**DNA methyltransferase A (dnmA) in Bacillus subtilis [O31504]**

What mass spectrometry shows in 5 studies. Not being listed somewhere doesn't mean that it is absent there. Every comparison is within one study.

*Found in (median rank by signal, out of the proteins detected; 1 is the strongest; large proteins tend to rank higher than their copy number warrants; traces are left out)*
* cultured cells [no. 950 of 1700 (3 studies, 760 to 1200)]
* pellicle biofilm [no. 1200 of 2500 (1 study)]

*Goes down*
* 3% ethanol (60 min) vs untreated [Bacillus subtilis PY79 wild-type cells]: 2.4-fold (n=3)
* 3% ethanol (60 min) vs untreated, in stressosome deletion strain [Bacillus subtilis PY79 cells with clean deletion of rsbRA-rsbS and all other stressosome components]: 3-fold (n=3)
* rsbRA and rsbS stop codons with other stressosome component deletions vs wild type, untreated [Bacillus subtilis PY79 cells with stop codons in rsbRA and rsbS and deletion of other stressosome components vs Bacillus subtilis PY79 wild-type cells]: 1.5-fold (n=3)